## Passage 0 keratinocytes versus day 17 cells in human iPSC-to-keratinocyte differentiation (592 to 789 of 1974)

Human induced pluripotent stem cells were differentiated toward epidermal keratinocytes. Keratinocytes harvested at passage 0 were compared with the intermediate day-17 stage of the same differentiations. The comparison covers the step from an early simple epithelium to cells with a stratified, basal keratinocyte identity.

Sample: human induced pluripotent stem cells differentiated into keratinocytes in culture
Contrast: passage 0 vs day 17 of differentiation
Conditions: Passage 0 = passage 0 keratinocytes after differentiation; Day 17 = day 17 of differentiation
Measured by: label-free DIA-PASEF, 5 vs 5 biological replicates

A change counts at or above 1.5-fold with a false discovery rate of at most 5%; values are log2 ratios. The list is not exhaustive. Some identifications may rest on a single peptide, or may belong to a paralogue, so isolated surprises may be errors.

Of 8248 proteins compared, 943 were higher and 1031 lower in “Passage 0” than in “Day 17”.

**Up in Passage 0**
PPP1R18 (Phostensin): +1.3, 5/5 agree; AHR (Aryl hydrocarbon receptor): +1.2, 5/5 agree; DTX3L (E3 ubiquitin-protein ligase DTX3L): +1.2, 5/5 agree; BCL11B (B-cell lymphoma/leukemia 11B): +1.2, 5/5 agree; HLA-A (HLA class I histocompatibility antigen, A alpha chain): +1.2, 5/5 agree; PANX1 (Pannexin-1): +1.2, 5/5 agree; VSNL1 (Visinin-like protein 1): +1.2, 4/4 agree; NGDN (Neuroguidin): +1.2, 5/5 agree; TRIM22 (E3 ubiquitin-protein ligase TRIM22): +1.2, 5/5 agree; S100A14 (Protein S100-A14): +1.2, 5/5 agree; MYL3 (Myosin light chain 3): +1.2, 5/5 agree; PPP1R11 (E3 ubiquitin-protein ligase PPP1R11): +1.2, 5/5 agree; GNG12 (Guanine nucleotide-binding protein G(I)/G(S)/G(O) subunit gamma-12): +1.2, 5/5 agree; IFIH1 (Interferon-induced helicase C domain-containing protein 1): +1.2, 5/5 agree; PYGL (Glycogen phosphorylase, liver form): +1.2, 5/5 agree; NUSAP1 (Nucleolar and spindle-associated protein 1): +1.2, 5/5 agree; POLR2I (DNA-directed RNA polymerase II subunit RPB9): +1.2, 5/5 agree; PARP9 (Protein mono-ADP-ribosyltransferase PARP9): +1.2, 5/5 agree; KIF11 (Kinesin-like protein KIF11): +1.2, 5/5 agree; ASTN2 (Astrotactin-2): +1.2, 3/3 agree; ITGA3 (Integrin alpha-3): +1.2, 5/5 agree.
GALNT10 (Polypeptide N-acetylgalactosaminyltransferase 10): +1.2, 5/5 agree; ANXA8L1 (Annexin A8-like protein 1): +1.2, 5/5 agree; PXK (PX domain-containing protein kinase-like protein): +1.2, 5/5 agree; GPC3 (Glypican-3): +1.2, 5/5 agree; ATXN1 (Ataxin-1): +1.2, 5/5 agree; BCL11A (BCL11 transcription factor A): +1.2, 5/5 agree; ACTN1 (Alpha-actinin-1): +1.2, 5/5 agree; GNB5 (Guanine nucleotide-binding protein subunit beta-5): +1.2, 4/4 agree; NSA2 (Ribosome biogenesis protein NSA2 homolog): +1.2, 5/5 agree; TMEM19 (Transmembrane protein 19): +1.2, 3/3 agree; CDCA5 (Sororin): +1.2, 3/3 agree; CCND2 (G1/S-specific cyclin-D2): +1.2, 3/3 agree; SYNE1 (Nesprin-1): +1.2, 5/5 agree; RASSF7 (Ras association domain-containing protein 7): +1.2, 3/3 agree; DSC3 (Desmocollin-3): +1.2, 5/5 agree; PROCR (Endothelial protein C receptor): +1.2, 5/5 agree; SNCG (Gamma-synuclein): +1.2, 5/5 agree; WDR47 (WD repeat-containing protein 47): +1.2, 5/5 agree; DHFR (Dihydrofolate reductase): +1.2, 5/5 agree; COL5A2 (Collagen alpha-2(V) chain): +1.2, 5/5 agree; TACC2 (Transforming acidic coiled-coil-containing protein 2): +1.2, 5/5 agree.
CHEK1 (Serine/threonine-protein kinase Chk1): +1.2, 5/5 agree; EEF2KMT (Protein-lysine N-methyltransferase EEF2KMT): +1.2, 4/4 agree; MZT2B/MZT2A (Mitotic-spindle organizing protein 2B): +1.2, 5/5 agree; COL7A1 (Collagen alpha-1(VII) chain): +1.1, 5/5 agree; CELSR2 (Cadherin EGF LAG seven-pass G-type receptor 2): +1.1, 3/3 agree; ERF (ETS domain-containing transcription factor ERF): +1.1, 5/5 agree; SP100 (Nuclear autoantigen Sp-100): +1.1, 5/5 agree; NACAD (NAC-alpha domain-containing protein 1): +1.1, 5/5 agree; MAP3K20 (Mitogen-activated protein kinase kinase kinase 20): +1.1, 5/5 agree; PLOD2 (Procollagen-lysine,2-oxoglutarate 5-dioxygenase 2): +1.1, 5/5 agree; SNCA (Alpha-synuclein): +1.1, 5/5 agree; MNAT1 (CDK-activating kinase assembly factor MAT1): +1.1, 5/5 agree; ZNF428 (Zinc finger protein 428): +1.1, 5/5 agree; GSTM2 (Glutathione S-transferase Mu 2): +1.1, 5/5 agree; PDE4D (3',5'-cyclic-AMP phosphodiesterase 4D): +1.1, 5/5 agree; MALT1 (Mucosa-associated lymphoid tissue lymphoma translocation protein 1): +1.1, 5/5 agree; WDR62 (WD repeat-containing protein 62): +1.1, 4/4 agree; ELOA (Elongin-A): +1.1, 5/5 agree; COA3 (Cytochrome c oxidase assembly factor 3 homolog, mitochondrial): +1.1, 5/5 agree; SH3RF1 (E3 ubiquitin-protein ligase SH3RF1): +1.1, 5/5 agree; FOXO1 (Forkhead box protein O1): +1.1, 5/5 agree.
FKBP5 (Peptidyl-prolyl cis-trans isomerase FKBP5): +1.1, 5/5 agree; PKMYT1 (Membrane-associated tyrosine- and threonine-specific cdc2-inhibitory kinase): +1.1, 5/5 agree; GORAB (RAB6-interacting golgin): +1.1, 5/5 agree; HSF1 (Heat shock factor protein 1): +1.1, 5/5 agree; SF3B5 (Splicing factor 3B subunit 5): +1.1, 5/5 agree; ADAT2 (tRNA-specific adenosine deaminase 2): +1.1, 5/5 agree; KIRREL1 (Kin of IRRE-like protein 1): +1.1, 5/5 agree; PDLIM7 (PDZ and LIM domain protein 7): +1.1, 5/5 agree; L3HYPDH (Trans-3-hydroxy-L-proline dehydratase): +1.1, 5/5 agree; TWSG1 (Twisted gastrulation protein homolog 1): +1.1, 5/5 agree; NUMBL (Numb-like protein): +1.1, 5/5 agree; LSM14B (Protein LSM14 homolog B): +1.1, 5/5 agree; LITAF (Lipopolysaccharide-induced tumor necrosis factor-alpha factor): +1.1, 4/5 agree; C18orf21 (UPF0711 protein C18orf21): +1.1, 4/4 agree; CCDC86 (Coiled-coil domain-containing protein 86): +1.1, 5/5 agree; RBM38 (RNA-binding protein 38): +1.1, 5/5 agree; TRIM29 (Tripartite motif-containing protein 29): +1.1, 5/5 agree; TGFBI (Transforming growth factor-beta-induced protein ig-h3): +1.1, 5/5 agree; CHN2 (Beta-chimaerin): +1.1, 5/5 agree; MAPRE3 (Microtubule-associated protein RP/EB family member 3): +1.1, 4/4 agree; HJURP (Holliday junction recognition protein): +1.1, 4/4 agree.
B3GLCT (Beta-1,3-glucosyltransferase): +1.1, 5/5 agree; UBAP1 (Ubiquitin-associated protein 1): +1.1, 5/5 agree; DLGAP5 (Disks large-associated protein 5): +1.1, 5/5 agree; TRUB1 (Pseudouridylate synthase TRUB1): +1.1, 5/5 agree; ZNF185 (Zinc finger protein 185): +1.1, 5/5 agree; EPSTI1 (Epithelial-stromal interaction protein 1): +1.1, 5/5 agree; CSTA (Cystatin-A): +1.1, 4/5 agree; PML (Protein PML): +1.1, 5/5 agree; MRPL10 (Large ribosomal subunit protein uL10m): +1.1, 4/5 agree; MKI67 (Proliferation marker protein Ki-67): +1.1, 5/5 agree; ZNF503 (Zinc finger protein 503): +1.1, 5/5 agree; TNKS1BP1 (182 kDa tankyrase-1-binding protein): +1.1, 5/5 agree; RAB11FIP5 (Rab11 family-interacting protein 5): +1.1, 5/5 agree; DNAJB5 (DnaJ homolog subfamily B member 5): +1.1, 2/2 agree; TDRD7 (Tudor domain-containing protein 7): +1.1, 5/5 agree.

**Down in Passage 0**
SPHK2 (Sphingosine kinase 2): -1.3, 5/5 agree; BCL2L1 (Bcl-2-like protein 1): -1.3, 4/4 agree; EPB41L4B (Band 4.1-like protein 4B): -1.3, 2/2 agree; UAP1L1 (UDP-N-acetylhexosamine pyrophosphorylase-like protein 1): -1.3, 3/3 agree; HSD3B7 (3 beta-hydroxysteroid dehydrogenase type 7): -1.3, 5/5 agree; CTSZ (Cathepsin Z): -1.3, 5/5 agree; RPIA (Ribose-5-phosphate isomerase): -1.3, 5/5 agree; CDS1 (Phosphatidate cytidylyltransferase 1): -1.3, 5/5 agree; PHLDB3 (Pleckstrin homology-like domain family B member 3): -1.3, 5/5 agree; LPCAT4 (Lysophospholipid acyltransferase LPCAT4): -1.3, 5/5 agree; QPRT (Nicotinate-nucleotide pyrophosphorylase [carboxylating]): -1.3, 5/5 agree; LRCH4 (Leucine-rich repeat and calponin homology domain-containing protein 4): -1.3, 5/5 agree; FAM136A (Protein FAM136A): -1.3, 5/5 agree; HMGA1 (High mobility group protein HMG-I/HMG-Y): -1.3, 5/5 agree; NHLRC3 (NHL repeat-containing protein 3): -1.3, 5/5 agree; TUBA1A (Tubulin alpha-1A chain): -1.3, 4/5 agree; ERMP1 (Endoplasmic reticulum metallopeptidase 1): -1.3, 5/5 agree; DENND1C (DENN domain-containing protein 1C): -1.3, 4/5 agree; KRT7 (Keratin, type II cytoskeletal 7): -1.3, 5/5 agree; RARB (Retinoic acid receptor beta): -1.3, 5/5 agree; COL4A1 (Collagen alpha-1(IV) chain): -1.3, 5/5 agree; SLC39A11 (Zinc transporter ZIP11): -1.3, 5/5 agree; GCSH (Glycine cleavage system H protein, mitochondrial): -1.3, 5/5 agree; C11orf54 (Ester hydrolase C11orf54): -1.3, 5/5 agree; ABHD16A (Phosphatidylserine lipase ABHD16A): -1.3, 5/5 agree; GNS (N-acetylglucosamine-6-sulfatase): -1.3, 5/5 agree; CDR2L (Cerebellar degeneration-related protein 2-like): -1.3, 5/5 agree; MACROD1 (ADP-ribose glycohydrolase MACROD1): -1.3, 5/5 agree; SMPD1 (Sphingomyelin phosphodiesterase): -1.3, 5/5 agree; H1-0 (Histone H1.0): -1.3, 5/5 agree.
LRATD2 (Protein LRATD2): -1.3, 5/5 agree; PGM2 (Phosphopentomutase): -1.3, 5/5 agree; SERPING1 (Plasma protease C1 inhibitor): -1.3, 5/5 agree; DDAH2 (Putative hydrolase DDAH2): -1.3, 5/5 agree; UPK3BL1/UPK3BL2 (Uroplakin-3b-like protein 1): -1.3, 4/4 agree; NAGA (Alpha-N-acetylgalactosaminidase): -1.3, 5/5 agree; ECI1 (Enoyl-CoA delta isomerase 1, mitochondrial): -1.3, 5/5 agree; TAB3 (TGF-beta-activated kinase 1 and MAP3K7-binding protein 3): -1.3, 5/5 agree; CST3 (Cystatin-C): -1.3, 5/5 agree; SMURF1 (E3 ubiquitin-protein ligase SMURF1): -1.3, 3/3 agree; NECTIN3 (Nectin-3): -1.3, 4/5 agree; DHRS11 (Dehydrogenase/reductase SDR family member 11): -1.3, 5/5 agree; ALDH6A1 (Methylmalonate-semialdehyde/malonate-semialdehyde dehydrogenase [acylating], mitochondrial): -1.3, 5/5 agree; RABAC1 (Prenylated Rab acceptor protein 1): -1.3, 3/3 agree; SPINT1 (Kunitz-type protease inhibitor 1): -1.3, 5/5 agree; EPHB2 (Ephrin type-B receptor 2): -1.2, 5/5 agree; MYEF2 (Myelin expression factor 2): -1.2, 5/5 agree; RAD23B (UV excision repair protein RAD23 homolog B): -1.2, 5/5 agree; MSI1 (RNA-binding protein Musashi homolog 1): -1.2, 4/4 agree; KLHL36 (Kelch-like protein 36): -1.2, 5/5 agree; HSPG2 (Basement membrane-specific heparan sulfate proteoglycan core protein): -1.2, 5/5 agree; PKN1 (Serine/threonine-protein kinase N1): -1.2, 5/5 agree; AMT (Aminomethyltransferase, mitochondrial): -1.2, 5/5 agree; COTL1 (Coactosin-like protein): -1.2, 5/5 agree; CLN8 (Protein CLN8): -1.2, 5/5 agree; RCN1 (Reticulocalbin-1): -1.2, 5/5 agree; SYNGR1 (Synaptogyrin-1): -1.2, 5/5 agree; NCEH1 (Neutral cholesterol ester hydrolase 1): -1.2, 5/5 agree; GCA (Grancalcin): -1.2, 5/5 agree; TMEM87B (Transmembrane protein 87B): -1.2, 5/5 agree.
UNC119B (Protein unc-119 homolog B): -1.2, 5/5 agree; ARSB (Arylsulfatase B): -1.2, 5/5 agree; CD55 (Complement decay-accelerating factor): -1.2, 5/5 agree; PEG10 (Retrotransposon-derived protein PEG10): -1.2, 5/5 agree; DENND2D (DENN domain-containing protein 2D): -1.2, 5/5 agree; LIPT2 (Octanoyl-[acyl-carrier-protein]:protein N-octanoyltransferase LIPT2, mitochondrial): -1.2, 5/5 agree; G6PC3 (Glucose-6-phosphatase 3): -1.2, 4/4 agree; PAQR7 (Membrane progestin receptor alpha): -1.2, 5/5 agree; CLCN5 (H(+)/Cl(-) exchange transporter 5): -1.2, 4/4 agree; HIBADH (3-hydroxyisobutyrate dehydrogenase, mitochondrial): -1.2, 5/5 agree; TBC1D8 (TBC1 domain family member 8): -1.2, 5/5 agree; RTKN2 (Rhotekin-2): -1.2, 4/4 agree; SLC44A2 (Choline transporter-like protein 2): -1.2, 5/5 agree; FUT8 (Alpha-(1,6)-fucosyltransferase): -1.2, 5/5 agree; GUSB (Beta-glucuronidase): -1.2, 5/5 agree; CUEDC1 (CUE domain-containing protein 1): -1.2, 5/5 agree; SECISBP2L (Selenocysteine insertion sequence-binding protein 2-like): -1.2, 5/5 agree; HSPA2 (Heat shock-related 70 kDa protein 2): -1.2, 5/5 agree; HINT3 (Adenosine 5'-monophosphoramidase HINT3): -1.2, 5/5 agree; VWA5A (von Willebrand factor A domain-containing protein 5A): -1.2, 5/5 agree; GPRC5C (G-protein coupled receptor family C group 5 member C): -1.2, 5/5 agree; SYNGR3 (Synaptogyrin-3): -1.2, 5/5 agree; CTSA (Lysosomal protective protein): -1.2, 5/5 agree; MGST2 (Microsomal glutathione S-transferase 2): -1.2, 5/5 agree; TXNDC12 (Thioredoxin domain-containing protein 12): -1.2, 5/5 agree; ARHGAP18 (Rho GTPase-activating protein 18): -1.2, 4/4 agree; COL1A1 (Collagen alpha-1(I) chain): -1.1, 5/5 agree; FOLR1 (Folate receptor alpha): -1.1, 5/5 agree; ANXA3 (Annexin A3): -1.1, 5/5 agree; ANXA11 (Annexin A11): -1.1, 5/5 agree.
EPS8 (Epidermal growth factor receptor kinase substrate 8): -1.1, 4/4 agree; NFKB2 (Nuclear factor NF-kappa-B p100 subunit): -1.1, 5/5 agree; KHDRBS2 (KH domain-containing, RNA-binding, signal transduction-associated protein 2): -1.1, 4/4 agree; FHIP1A (FHF complex subunit HOOK-interacting protein 1A): -1.1, 5/5 agree; OXTR (Oxytocin receptor): -1.1, 5/5 agree; LDAF1 (Lipid droplet assembly factor 1): -1.1, 5/5 agree; PGAP6 (Post-GPI attachment to proteins factor 6): -1.1, 3/3 agree; GRHL1 (Grainyhead-like protein 1 homolog): -1.1, 5/5 agree; ALDH5A1 (Succinate-semialdehyde dehydrogenase, mitochondrial): -1.1, 5/5 agree.